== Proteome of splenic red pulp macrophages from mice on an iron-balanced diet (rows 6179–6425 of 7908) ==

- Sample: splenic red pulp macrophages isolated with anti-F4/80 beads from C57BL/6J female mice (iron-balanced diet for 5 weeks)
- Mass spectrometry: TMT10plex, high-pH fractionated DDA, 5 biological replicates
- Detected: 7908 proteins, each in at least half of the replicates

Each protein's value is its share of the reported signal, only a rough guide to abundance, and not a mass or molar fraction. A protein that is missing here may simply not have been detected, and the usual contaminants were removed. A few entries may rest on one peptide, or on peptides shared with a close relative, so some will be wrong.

rank,symbol,share (ppm)
6179,Rps27l,11
6180,Mtmr14,11
6181,Abcg2,11
6182,Nol12,11
6183,Nudt19,11
6184,Srebf2,11
6185,Ighv6-5,11
6186,Phospho1,11
6187,Tubb3,11
6188,Mbnl3,11
6189,Uri1,11
6190,Aar2,11
6191,Macrod1,11
6192,Pnp2,11
6193,Wdr47,11
6194,Serpinf2,11
6195,Peli2,11
6196,Mkl1,11
6197,Chtf18,11
6198,Dusp22,11
6199,Mrps26,11
6200,Tcp11l2,11
6201,Ccndbp1,11
6202,Znf330,11
6203,Rere,11
6204,Tor1aip2,11
6205,Papolg,11
6206,Cd72,11
6207,Nos1,11
6208,Mtx2,11
6209,Gm28042,11
6210,Alg10b,11
6211,Mfsd6,11
6212,Atxn7l3b,11
6213,Dnajc14,11
6214,Igsf8,11
6215,Slc16a7,11
6216,Arl2,11
6217,Tiam1,11
6218,Tspan31,11
6219,Mrpl30,11
6220,Tmem70,11
6221,Gtf2h2,11
6222,Osbpl5,11
6223,Mprip,11
6224,Mvk,11
6225,Trem3,11
6226,Ano8,11
6227,Fmo2,11
6228,Myom1,11
6229,Hyal1,11
6230,Matn4,11
6231,Dusp19,11
6232,Pmm1,11
6233,Pomt1,11
6234,Elf2,11
6235,Cep57,11
6236,Hsf1,11
6237,Dipk2a,11
6238,Polr2f,11
6239,Dcaf12,11
6240,Golt1b,11
6241,Tbx21,11
6242,Pex10,11
6243,Mvb12b,11
6244,Gp1bb,11
6245,Cd8a,11
6246,Cntnap2,11
6247,Ak9,11
6248,Adam23,11
6249,Myom2,11
6250,Wasl,11
6251,Nifk,11
6252,Mrpl55,11
6253,Jagn1,11
6254,Ece2,11
6255,Ighv14-2,11
6256,Bgn,11
6257,Zrsr2-ps1,11
6258,Top3a,11
6259,Orc4,11
6260,Riok2,11
6261,Mcub,11
6262,Tmem185a,11
6263,Sik2,11
6264,Bloc1s1,11
6265,Rpf1,11
6266,Oasl1,11
6267,Tvp23b,11
6268,Ccdc6,11
6269,Acbd6,11
6270,Hdac8,11
6271,Commd1,11
6272,Ube2a,11
6273,Slc25a31,11
6274,Ptdss1,11
6275,Ninj1,11
6276,Sap130,11
6277,Ighg2b,11
6278,Plscr4,11
6279,Lrfn5,11
6280,Q5XFZ0,11
6281,Bpgm,11
6282,Cyp4f13,11
6283,Srr,11
6284,Cpd,11
6285,Wdsub1,11
6286,Grk4,11
6287,Slc30a9,10
6288,Nudt13,10
6289,Tbc1d31,10
6290,Zdhhc3,10
6291,Tsen15,10
6292,Mrs2,10
6293,Neurl4,10
6294,Cxcr3,10
6295,Dip2a,10
6296,Spns3,10
6297,Kxd1,10
6298,Plp2,10
6299,Kansl2,10
6300,Srek1ip1,10
6301,Znf574,10
6302,Mettl5,10
6303,Tank,10
6304,Tigd2,10
6305,Pinx1,10
6306,Cand2,10
6307,Mnat1,10
6308,Poc1a,10
6309,Tmem126b,10
6310,Slc25a30,10
6311,Slc4a7,10
6312,Nlrp3,10
6313,Ifit1bl1,10
6314,Gpr180,10
6315,Llgl2,10
6316,Iglc1,10
6317,Scap,10
6318,Specc1l,10
6319,Sfr1,10
6320,Usp1,10
6321,Pigq,10
6322,Rreb1,10
6323,Abhd13,10
6324,Itpripl2,10
6325,A2AGH5,10
6326,Alg3,10
6327,Med18,10
6328,Snapc4,10
6329,Traf7,10
6330,Klhl36,10
6331,Dstyk,10
6332,Ipp,10
6333,Bfar,10
6334,Krt18,10
6335,Gpc1,10
6336,Tbc1d22b,10
6337,Ripk2,10
6338,Mrps15,10
6339,Mospd3,10
6340,Sil1,10
6341,A2m,10
6342,Sumo3,10
6343,Fam60a,10
6344,Znf335,10
6345,Pomp,10
6346,Cmtm3,10
6347,Parp8,10
6348,Tmem222,10
6349,Tmem177,10
6350,Arsk,10
6351,Clec5a,10
6352,Gstcd,9.9
6353,Rab6b,9.9
6354,Klra1,9.9
6355,Sike1,9.9
6356,Uxs1,9.9
6357,Mon1a,9.9
6358,Rwdd2b,9.9
6359,Gm9887,9.9
6360,Slamf1,9.9
6361,Prpf18,9.9
6362,Ear10,9.9
6363,Tmem39b,9.9
6364,Irf2bpl,9.9
6365,Kcng2,9.9
6366,Borcs5,9.9
6367,Kcmf1,9.9
6368,Ctsk,9.9
6369,Gpatch1,9.9
6370,Pon1,9.9
6371,Hivep2,9.8
6372,Tsc22d3,9.8
6373,Igkv9-120,9.8
6374,Arfip2,9.8
6375,Ighd,9.8
6376,Dclre1c,9.8
6377,Mrps16,9.8
6378,rp9,9.8
6379,H2-T15,9.8
6380,Ccdc127,9.8
6381,Micos10,9.8
6382,Pgs1,9.8
6383,Desi2,9.8
6384,P2ry14,9.8
6385,Treml1,9.8
6386,Hemk2,9.7
6387,Gatad1,9.7
6388,Kat2a,9.7
6389,Cd302,9.7
6390,Lpcat4,9.7
6391,Yipf6,9.7
6392,Tmed8,9.7
6393,Haus8,9.7
6394,Foxo1,9.7
6395,Ehd2,9.7
6396,Clcn5,9.7
6397,Alas2,9.7
6398,Cd79a,9.7
6399,Hmgn5,9.6
6400,Polg2,9.6
6401,Fbh1,9.6
6402,Hint2,9.6
6403,Rubcn,9.6
6404,Tex261,9.6
6405,Rbfa,9.6
6406,Igkv17-127,9.6
6407,Phf11c,9.6
6408,Nfat5,9.6
6409,Dmpk,9.5
6410,Neurl3,9.5
6411,Lat,9.5
6412,Vamp5,9.5
6413,Naip5,9.5
6414,Trpm7,9.5
6415,Gucy1a2,9.5
6416,N4bp2l1,9.5
6417,Apoa4,9.5
6418,Fbxl18,9.5
6419,Zng1,9.5
6420,Ncaph2,9.5
6421,Poc1b,9.4
6422,Gtf3c6,9.4
6423,Mast3,9.4
6424,Kctd5,9.4
6425,Cdadc1,9.4